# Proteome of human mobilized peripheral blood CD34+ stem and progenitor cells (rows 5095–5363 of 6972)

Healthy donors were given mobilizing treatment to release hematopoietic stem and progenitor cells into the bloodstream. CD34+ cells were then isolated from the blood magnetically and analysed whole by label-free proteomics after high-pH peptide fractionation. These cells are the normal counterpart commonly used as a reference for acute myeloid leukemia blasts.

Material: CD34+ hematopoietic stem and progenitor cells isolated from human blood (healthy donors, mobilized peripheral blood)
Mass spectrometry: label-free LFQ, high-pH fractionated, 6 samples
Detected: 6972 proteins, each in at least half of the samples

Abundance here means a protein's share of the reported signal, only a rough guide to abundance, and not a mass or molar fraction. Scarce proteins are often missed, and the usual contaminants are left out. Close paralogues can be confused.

KIF14, Kinesin-like protein KIF14 [Q15058]; 10 ppm
ENOSF1, Mitochondrial enolase superfamily member 1 [Q7L5Y1]; 9.9 ppm
AGAP3, Arf-GAP with GTPase, ANK repeat and PH domain-containing protein 3 [Q96P47]; 9.9 ppm
SRC, Proto-oncogene tyrosine-protein kinase Src [P12931]; 9.9 ppm
FCHSD1, F-BAR and double SH3 domains protein 1 [Q86WN1]; 9.9 ppm
TLR8, Toll-like receptor 8 [Q9NR97]; 9.9 ppm
HSP90AB2P, Putative heat shock protein HSP 90-beta 2 [Q58FF8]; 9.9 ppm
IKZF2, Zinc finger protein Helios [Q9UKS7]; 9.9 ppm
HUS1, Checkpoint protein HUS1 [O60921]; 9.9 ppm
GDAP2, Ganglioside-induced differentiation-associated protein 2 [Q9NXN4]; 9.9 ppm
UXT, Protein UXT [Q9UBK9]; 9.9 ppm
RTN1, Reticulon-1 [Q16799]; 9.9 ppm
NCK2, Cytoplasmic protein NCK2 [O43639]; 9.9 ppm
SRPK2, SRSF protein kinase 2 [P78362]; 9.9 ppm
RNASE2, Non-secretory ribonuclease [P10153]; 9.9 ppm
JADE2, E3 ubiquitin-protein ligase Jade-2 [Q9NQC1]; 9.9 ppm
BRMS1L, Breast cancer metastasis-suppressor 1-like protein [Q5PSV4]; 9.9 ppm
ZFAND2B, AN1-type zinc finger protein 2B [Q8WV99]; 9.8 ppm
TFEB, Transcription factor EB [P19484]; 9.8 ppm
TOM1L2, TOM1-like protein 2 [Q6ZVM7]; 9.8 ppm
OVCA2, Esterase OVCA2 [Q8WZ82]; 9.8 ppm
PLXND1, Plexin-D1 [Q9Y4D7]; 9.8 ppm
TCEAL1, Transcription elongation factor A protein-like 1 [Q15170]; 9.8 ppm
GINS2, DNA replication complex GINS protein PSF2 [Q9Y248]; 9.8 ppm
JUN, Transcription factor Jun [P05412]; 9.8 ppm
UBE2J1, Ubiquitin-conjugating enzyme E2 J1 [Q9Y385]; 9.8 ppm
CHMP6, Charged multivesicular body protein 6 [Q96FZ7]; 9.8 ppm
DCUN1D5, DCN1-like protein 5 [Q9BTE7]; 9.8 ppm
TAF1C, TATA box-binding protein-associated factor RNA polymerase I subunit C [Q15572]; 9.8 ppm
MAP3K20, Mitogen-activated protein kinase kinase kinase 20 [Q9NYL2]; 9.8 ppm
DYNLT1, Dynein light chain Tctex-type 1 [P63172]; 9.8 ppm
ANAPC2, Anaphase-promoting complex subunit 2 [Q9UJX6]; 9.8 ppm
MYB, Transcriptional activator Myb [P10242]; 9.8 ppm
MLF2, Myeloid leukemia factor 2 [Q15773]; 9.7 ppm
LMO2, Rhombotin-2 [P25791]; 9.7 ppm
GIMAP5, GTPase IMAP family member 5 [Q96F15]; 9.7 ppm
PTPRA, Receptor-type tyrosine-protein phosphatase alpha [P18433]; 9.7 ppm
BPNT2, Golgi-resident adenosine 3',5'-bisphosphate 3'-phosphatase [Q9NX62]; 9.7 ppm
SPTBN2, Spectrin beta chain, non-erythrocytic 2 [O15020]; 9.7 ppm
ARSA, Arylsulfatase A [P15289]; 9.7 ppm
TAF6L, TAF6-like RNA polymerase II p300/CBP-associated factor-associated factor 65 kDa subunit 6L [Q9Y6J9]; 9.7 ppm
SLC27A1, Long-chain fatty acid transport protein 1 [Q6PCB7]; 9.6 ppm
WDCP, WD repeat and coiled-coil-containing protein [Q9H6R7]; 9.6 ppm
C18orf21, UPF0711 protein C18orf21 [Q32NC0]; 9.6 ppm
ZFHX3, Zinc finger homeobox protein 3 [Q15911]; 9.6 ppm
ENPP4, Bis(5'-adenosyl)-triphosphatase ENPP4 [Q9Y6X5]; 9.6 ppm
LETMD1, LETM1 domain-containing protein 1 [Q6P1Q0]; 9.6 ppm
AK6, Adenylate kinase isoenzyme 6 [Q9Y3D8]; 9.6 ppm
SLC27A4, Long-chain fatty acid transport protein 4 [Q6P1M0]; 9.6 ppm
WDR45, WD repeat domain phosphoinositide-interacting protein 4 [Q9Y484]; 9.6 ppm
ZNF48, Zinc finger protein 48 [Q96MX3]; 9.6 ppm
SENP1, Sentrin-specific protease 1 [Q9P0U3]; 9.6 ppm
B3GLCT, Beta-1,3-glucosyltransferase [Q6Y288]; 9.6 ppm
MOB2, MOB kinase activator 2 [Q70IA6]; 9.6 ppm
LIPA, Lysosomal acid lipase/cholesteryl ester hydrolase [P38571]; 9.6 ppm
NSUN6, tRNA (cytosine(72)-C(5))-methyltransferase NSUN6 [Q8TEA1]; 9.6 ppm
ATL1, Atlastin-1 [Q8WXF7]; 9.6 ppm
CA5B, Carbonic anhydrase 5B, mitochondrial [Q9Y2D0]; 9.6 ppm
RERE, Arginine-glutamic acid dipeptide repeats protein [Q9P2R6]; 9.6 ppm
CDC26, Anaphase-promoting complex subunit CDC26 [Q8NHZ8]; 9.5 ppm
AKAP10, A-kinase anchor protein 10, mitochondrial [O43572]; 9.5 ppm
ZNF672, Zinc finger protein 672 [Q499Z4]; 9.5 ppm
SHKBP1, SH3KBP1-binding protein 1 [Q8TBC3]; 9.5 ppm
DCAF16, DDB1- and CUL4-associated factor 16 [Q9NXF7]; 9.5 ppm
REST, RE1-silencing transcription factor [Q13127]; 9.5 ppm
CIC, Protein capicua homolog [Q96RK0]; 9.5 ppm
GFER, FAD-linked sulfhydryl oxidase ALR [P55789]; 9.5 ppm
BACH1, Transcription regulator protein BACH1 [O14867]; 9.5 ppm
MED27, Mediator of RNA polymerase II transcription subunit 27 [Q6P2C8]; 9.5 ppm
OXNAD1, Oxidoreductase NAD-binding domain-containing protein 1 [Q96HP4]; 9.5 ppm
PHF12, PHD finger protein 12 [Q96QT6]; 9.5 ppm
GFI1B, Zinc finger protein Gfi-1b [Q5VTD9]; 9.5 ppm
ZBTB8OS, Protein archease [Q8IWT0]; 9.5 ppm
DPP8, Dipeptidyl peptidase 8 [Q6V1X1]; 9.4 ppm
STX11, Syntaxin-11 [O75558]; 9.4 ppm
NPRL2, GATOR1 complex protein NPRL2 [Q8WTW4]; 9.4 ppm
ING5, Inhibitor of growth protein 5 [Q8WYH8]; 9.4 ppm
PARVA, Alpha-parvin [Q9NVD7]; 9.4 ppm
HPS5, BLOC-2 complex member HPS5 [Q9UPZ3]; 9.4 ppm
ABTB3, Ankyrin repeat- and BTB/POZ domain-containing protein 3 [A6QL63]; 9.4 ppm
ZSCAN18, Zinc finger and SCAN domain-containing protein 18 [Q8TBC5]; 9.4 ppm
GID8, Glucose-induced degradation protein 8 homolog [Q9NWU2]; 9.4 ppm
RAB2B, Ras-related protein Rab-2B [Q8WUD1]; 9.4 ppm
MAF1, Repressor of RNA polymerase III transcription MAF1 homolog [Q9H063]; 9.4 ppm
ALDH3B1, Aldehyde dehydrogenase family 3 member B1 [P43353]; 9.4 ppm
SNX20, Sorting nexin-20 [Q7Z614]; 9.3 ppm
EMC3, ER membrane protein complex subunit 3 [Q9P0I2]; 9.3 ppm
POP4, Ribonuclease P protein subunit p29 [O95707]; 9.3 ppm
CHUK, Inhibitor of nuclear factor kappa-B kinase subunit alpha [O15111]; 9.3 ppm
MRPL10, Large ribosomal subunit protein uL10m [Q7Z7H8]; 9.3 ppm
BCOR, BCL-6 corepressor [Q6W2J9]; 9.3 ppm
ACTR6, Actin-related protein 6 [Q9GZN1]; 9.3 ppm
OCRL, Inositol polyphosphate 5-phosphatase OCRL [Q01968]; 9.3 ppm
ARMCX1, Armadillo repeat-containing X-linked protein 1 [Q9P291]; 9.3 ppm
CLGN, Calmegin [O14967]; 9.3 ppm
KIF2C, Kinesin-like protein KIF2C [Q99661]; 9.3 ppm
AGO3, Protein argonaute-3 [Q9H9G7]; 9.3 ppm
KBTBD4, Kelch repeat and BTB domain-containing protein 4 [Q9NVX7]; 9.3 ppm
TTC39C, Tetratricopeptide repeat protein 39C [Q8N584]; 9.3 ppm
PEX5, Peroxisomal targeting signal 1 receptor [P50542]; 9.3 ppm
HCFC2, Host cell factor 2 [Q9Y5Z7]; 9.2 ppm
GALNS, N-acetylgalactosamine-6-sulfatase [P34059]; 9.2 ppm
CTNNB1, Catenin beta-1 [P35222]; 9.2 ppm
IRF8, Interferon regulatory factor 8 [Q02556]; 9.2 ppm
IDS, Iduronate 2-sulfatase [P22304]; 9.2 ppm
LIN7C, Protein lin-7 homolog C [Q9NUP9]; 9.2 ppm
DDX49, Probable ATP-dependent RNA helicase DDX49 [Q9Y6V7]; 9.2 ppm
TBC1D22A, TBC1 domain family member 22A [Q8WUA7]; 9.2 ppm
CRAMP1, Protein cramped-like [Q96RY5]; 9.2 ppm
DENND4B, DENN domain-containing protein 4B [O75064]; 9.2 ppm
ARHGAP5, Rho GTPase-activating protein 5 [Q13017]; 9.2 ppm
ERCC6L, DNA excision repair protein ERCC-6-like [Q2NKX8]; 9.2 ppm
CLN6, Ceroid-lipofuscinosis neuronal protein 6 [Q9NWW5]; 9.2 ppm
DDX59, Probable ATP-dependent RNA helicase DDX59 [Q5T1V6]; 9.2 ppm
ABT1, Activator of basal transcription 1 [Q9ULW3]; 9.2 ppm
PWWP2A, PWWP domain-containing protein 2A [Q96N64]; 9.2 ppm
NENF, Neudesin [Q9UMX5]; 9.2 ppm
FBXO7, F-box only protein 7 [Q9Y3I1]; 9.2 ppm
SIK3, Serine/threonine-protein kinase SIK3 [Q9Y2K2]; 9.2 ppm
PARVB, Beta-parvin [Q9HBI1]; 9.2 ppm
WBP4, WW domain-binding protein 4 [O75554]; 9.2 ppm
MTG1, Mitochondrial ribosome-associated GTPase 1 [Q9BT17]; 9.1 ppm
PCTP, Phosphatidylcholine transfer protein [Q9UKL6]; 9.1 ppm
CEP170B, Centrosomal protein of 170 kDa protein B [Q9Y4F5]; 9.1 ppm
MRPL33, Large ribosomal subunit protein bL33m [O75394]; 9.1 ppm
PADI2, Protein-arginine deiminase type-2 [Q9Y2J8]; 9.1 ppm
PRKCA, Protein kinase C alpha type [P17252]; 9.1 ppm
ALG13, UDP-N-acetylglucosamine transferase subunit ALG13 [Q9NP73]; 9.1 ppm
RAPGEF1, Rap guanine nucleotide exchange factor 1 [Q13905]; 9.1 ppm
FBXW9, F-box/WD repeat-containing protein 9 [Q5XUX1]; 9.1 ppm
SH3BP2, SH3 domain-binding protein 2 [P78314]; 9.1 ppm
MZT2A, Mitotic-spindle organizing protein 2A [Q6P582]; 9.1 ppm
HELB, DNA helicase B [Q8NG08]; 9.1 ppm
HOOK2, Protein Hook homolog 2 [Q96ED9]; 9.1 ppm
NFAT5, Nuclear factor of activated T-cells 5 [O94916]; 9.1 ppm
SSH2, Protein phosphatase Slingshot homolog 2 [Q76I76]; 9.1 ppm
TYK2, Non-receptor tyrosine-protein kinase TYK2 [P29597]; 9.1 ppm
POLK, DNA polymerase kappa [Q9UBT6]; 9.1 ppm
AKT3, RAC-gamma serine/threonine-protein kinase [Q9Y243]; 9.1 ppm
RPF1, Ribosome production factor 1 [Q9H9Y2]; 9 ppm
NCOA3, Nuclear receptor coactivator 3 [Q9Y6Q9]; 9 ppm
MZT1, Mitotic-spindle organizing protein 1 [Q08AG7]; 9 ppm
CCDC134, Coiled-coil domain-containing protein 134 [Q9H6E4]; 9 ppm
TTC17, Tetratricopeptide repeat protein 17 [Q96AE7]; 9 ppm
FIG4, Polyphosphoinositide phosphatase [Q92562]; 9 ppm
BAG3, BAG family molecular chaperone regulator 3 [O95817]; 9 ppm
CEBPG, CCAAT/enhancer-binding protein gamma [P53567]; 9 ppm
NAA35, N-alpha-acetyltransferase 35, NatC auxiliary subunit [Q5VZE5]; 9 ppm
ATP1B1, Sodium/potassium-transporting ATPase subunit beta-1 [P05026]; 9 ppm
C12orf57, Protein C10 [Q99622]; 9 ppm
MICU2, Calcium uptake protein 2, mitochondrial [Q8IYU8]; 9 ppm
SEC22A, Vesicle-trafficking protein SEC22a [Q96IW7]; 8.9 ppm
GZMA, Granzyme A [P12544]; 8.9 ppm
PRDM10, PR domain zinc finger protein 10 [Q9NQV6]; 8.9 ppm
UPRT, Uracil phosphoribosyltransferase homolog [Q96BW1]; 8.9 ppm
SDCCAG8, Serologically defined colon cancer antigen 8 [Q86SQ7]; 8.9 ppm
HAUS2, HAUS augmin-like complex subunit 2 [Q9NVX0]; 8.9 ppm
SAMSN1, SAM domain-containing protein SAMSN-1 [Q9NSI8]; 8.9 ppm
PRR14, Proline-rich protein 14 [Q9BWN1]; 8.9 ppm
FUCA2, Plasma alpha-L-fucosidase [Q9BTY2]; 8.9 ppm
EPX, Eosinophil peroxidase [P11678]; 8.9 ppm
VCAN, Versican core protein [P13611]; 8.8 ppm
ACOT11, Acyl-coenzyme A thioesterase 11 [Q8WXI4]; 8.8 ppm
CAPN15, Calpain-15 [O75808]; 8.8 ppm
MTHFSD, Methenyltetrahydrofolate synthase domain-containing protein [Q2M296]; 8.8 ppm
CNTROB, Centrobin [Q8N137]; 8.8 ppm
PGM5, Phosphoglucomutase-like protein 5 [Q15124]; 8.8 ppm
VAMP4, Vesicle-associated membrane protein 4 [O75379]; 8.8 ppm
CNOT4, CCR4-NOT transcription complex subunit 4 [O95628]; 8.8 ppm
PBX3, Pre-B-cell leukemia transcription factor 3 [P40426]; 8.8 ppm
ARRDC1, Arrestin domain-containing protein 1 [Q8N5I2]; 8.8 ppm
POLR1H, DNA-directed RNA polymerase I subunit RPA12 [Q9P1U0]; 8.8 ppm
CDK4, Cyclin-dependent kinase 4 [P11802]; 8.8 ppm
AHCYL2, Adenosylhomocysteinase 3 [Q96HN2]; 8.8 ppm
ATG2B, Autophagy-related protein 2 homolog B [Q96BY7]; 8.7 ppm
KIF11, Kinesin-like protein KIF11 [P52732]; 8.7 ppm
MED19, Mediator of RNA polymerase II transcription subunit 19 [A0JLT2]; 8.7 ppm
GPAA1, GPI-anchor transamidase component GPAA1 [O43292]; 8.7 ppm
TSR2, Pre-rRNA-processing protein TSR2 homolog [Q969E8]; 8.7 ppm
PAPOLG, Poly(A) polymerase gamma [Q9BWT3]; 8.7 ppm
TM7SF3, Transmembrane 7 superfamily member 3 [Q9NS93]; 8.7 ppm
TTC21B, Tetratricopeptide repeat protein 21B [Q7Z4L5]; 8.6 ppm
BTN3A3, Butyrophilin subfamily 3 member A3 [O00478]; 8.6 ppm
KIF20B, Kinesin-like protein KIF20B [Q96Q89]; 8.6 ppm
ICAM2, Intercellular adhesion molecule 2 [P13598]; 8.6 ppm
SULT1B1, Sulfotransferase 1B1 [O43704]; 8.6 ppm
IGHG2, Immunoglobulin heavy constant gamma 2 [P01859]; 8.6 ppm
DHX34, Probable ATP-dependent RNA helicase DHX34 [Q14147]; 8.6 ppm
ZNF219, Zinc finger protein 219 [Q9P2Y4]; 8.6 ppm
RBPMS, RNA-binding protein with multiple splicing [Q93062]; 8.6 ppm
SMCR8, Guanine nucleotide exchange protein SMCR8 [Q8TEV9]; 8.6 ppm
MTSS1, Protein MTSS 1 [O43312]; 8.6 ppm
PTPN9, Tyrosine-protein phosphatase non-receptor type 9 [P43378]; 8.6 ppm
ZWILCH, Protein zwilch homolog [Q9H900]; 8.6 ppm
ZNF319, Zinc finger protein 319 [Q9P2F9]; 8.6 ppm
TP53I11, Tumor protein p53-inducible protein 11 [O14683]; 8.6 ppm
N4BP2, NEDD4-binding protein 2 [Q86UW6]; 8.5 ppm
CRACR2A, EF-hand calcium-binding domain-containing protein 4B [Q9BSW2]; 8.5 ppm
TRAPPC4, Trafficking protein particle complex subunit 4 [Q9Y296]; 8.5 ppm
BUD13, BUD13 homolog [Q9BRD0]; 8.5 ppm
EEIG2, EEIG family member 2 [Q5T8I3]; 8.5 ppm
MGAT2, Alpha-1,6-mannosyl-glycoprotein 2-beta-N-acetylglucosaminyltransferase [Q10469]; 8.5 ppm
MRTFB, Myocardin-related transcription factor B [Q9ULH7]; 8.5 ppm
FAM76A, Protein FAM76A [Q8TAV0]; 8.5 ppm
RAPH1, Ras-associated and pleckstrin homology domains-containing protein 1 [Q70E73]; 8.5 ppm
CNOT6L, CCR4-NOT transcription complex subunit 6-like [Q96LI5]; 8.5 ppm
ZNF189, Zinc finger protein 189 [O75820]; 8.5 ppm
XPA, DNA repair protein complementing XP-A cells [P23025]; 8.5 ppm
LRRC8D, Volume-regulated anion channel subunit LRRC8D [Q7L1W4]; 8.5 ppm
ZFP64, Zinc finger protein 64 [Q9NTW7]; 8.5 ppm
RASSF1, Ras association domain-containing protein 1 [Q9NS23]; 8.5 ppm
ZFPL1, Zinc finger protein-like 1 [O95159]; 8.5 ppm
ACP3, Prostatic acid phosphatase [P15309]; 8.5 ppm
TGS1, Trimethylguanosine synthase [Q96RS0]; 8.5 ppm
BLTP3B, Bridge-like lipid transfer protein family member 3B [A0JNW5]; 8.4 ppm
TTC33, Tetratricopeptide repeat protein 33 [Q6PID6]; 8.4 ppm
PTK7, Inactive tyrosine-protein kinase 7 [Q13308]; 8.4 ppm
NDUFB2, NADH dehydrogenase [ubiquinone] 1 beta subcomplex subunit 2, mitochondrial [O95178]; 8.4 ppm
MLLT10, Protein AF-10 [P55197]; 8.4 ppm
ABITRAM, Protein Abitram [Q9NX38]; 8.4 ppm
CRACD, Capping protein-inhibiting regulator of actin dynamics [Q6ZU35]; 8.4 ppm
SINHCAF, SIN3-HDAC complex-associated factor [Q9NP50]; 8.4 ppm
MAPRE3, Microtubule-associated protein RP/EB family member 3 [Q9UPY8]; 8.4 ppm
ACY3, N-acyl-aromatic-L-amino acid amidohydrolase (carboxylate-forming) [Q96HD9]; 8.4 ppm
DAPP1, Dual adapter for phosphotyrosine and 3-phosphotyrosine and 3-phosphoinositide [Q9UN19]; 8.4 ppm
LPIN1, Phosphatidate phosphatase LPIN1 [Q14693]; 8.4 ppm
RGPD3, RanBP2-like and GRIP domain-containing protein 3 [A6NKT7]; 8.4 ppm
TRIM14, Tripartite motif-containing protein 14 [Q14142]; 8.4 ppm
BST1, ADP-ribosyl cyclase/cyclic ADP-ribose hydrolase 2 [Q10588]; 8.4 ppm
CEP85, Centrosomal protein of 85 kDa [Q6P2H3]; 8.4 ppm
SBF2, Myotubularin-related protein 13 [Q86WG5]; 8.4 ppm
BRAF, Serine/threonine-protein kinase B-raf [P15056]; 8.4 ppm
HAUS5, HAUS augmin-like complex subunit 5 [O94927]; 8.4 ppm
NXT2, NTF2-related export protein 2 [Q9NPJ8]; 8.4 ppm
FGA, Fibrinogen alpha chain [P02671]; 8.4 ppm
PPP3R1, Calcineurin subunit B type 1 [P63098]; 8.4 ppm
RAP2C, Ras-related protein Rap-2c [Q9Y3L5]; 8.4 ppm
LIN7A, Protein lin-7 homolog A [O14910]; 8.4 ppm
ROMO1, Reactive oxygen species modulator 1 [P60602]; 8.4 ppm
ABI3, ABI gene family member 3 [Q9P2A4]; 8.4 ppm
SSBP3, Single-stranded DNA-binding protein 3 [Q9BWW4]; 8.4 ppm
ELP6, Elongator complex protein 6 [Q0PNE2]; 8.4 ppm
TBL1X, F-box-like/WD repeat-containing protein TBL1X [O60907]; 8.3 ppm
L3MBTL3, Lethal(3)malignant brain tumor-like protein 3 [Q96JM7]; 8.3 ppm
PEX11B, Peroxisomal membrane protein 11B [O96011]; 8.3 ppm
DUSP11, RNA/RNP complex-1-interacting phosphatase [O75319]; 8.3 ppm
MTERF3, Transcription termination factor 3, mitochondrial [Q96E29]; 8.3 ppm
ICA1, Islet cell autoantigen 1 [Q05084]; 8.3 ppm
ATP7A, Copper-transporting ATPase 1 [Q04656]; 8.3 ppm
ITPKB, Inositol-trisphosphate 3-kinase B [P27987]; 8.3 ppm
ADAP1, Arf-GAP with dual PH domain-containing protein 1 [O75689]; 8.3 ppm
DENND5A, DENN domain-containing protein 5A [Q6IQ26]; 8.3 ppm
TMT1B, Thiol S-methyltransferase TMT1B [Q6UX53]; 8.3 ppm
ANTXR2, Anthrax toxin receptor 2 [P58335]; 8.3 ppm
SNX14, Sorting nexin-14 [Q9Y5W7]; 8.3 ppm
HAUS4, HAUS augmin-like complex subunit 4 [Q9H6D7]; 8.3 ppm
DHX33, ATP-dependent RNA helicase DHX33 [Q9H6R0]; 8.3 ppm
CHEK1, Serine/threonine-protein kinase Chk1 [O14757]; 8.2 ppm
HSPA2, Heat shock-related 70 kDa protein 2 [P54652]; 8.2 ppm
HASPIN, Serine/threonine-protein kinase haspin [Q8TF76]; 8.2 ppm
TELO2, Telomere length regulation protein TEL2 homolog [Q9Y4R8]; 8.2 ppm
LIMK1, LIM domain kinase 1 [P53667]; 8.2 ppm
MAP3K2, Mitogen-activated protein kinase kinase kinase 2 [Q9Y2U5]; 8.2 ppm
MED18, Mediator of RNA polymerase II transcription subunit 18 [Q9BUE0]; 8.2 ppm
MIS12, Protein MIS12 homolog [Q9H081]; 8.2 ppm
RELB, Transcription factor RelB [Q01201]; 8.2 ppm
EDEM3, ER degradation-enhancing alpha-mannosidase-like protein 3 [Q9BZQ6]; 8.2 ppm
HAUS8, HAUS augmin-like complex subunit 8 [Q9BT25]; 8.2 ppm
PLA2G15, Lysosomal phospholipase A and acyltransferase [Q8NCC3]; 8.2 ppm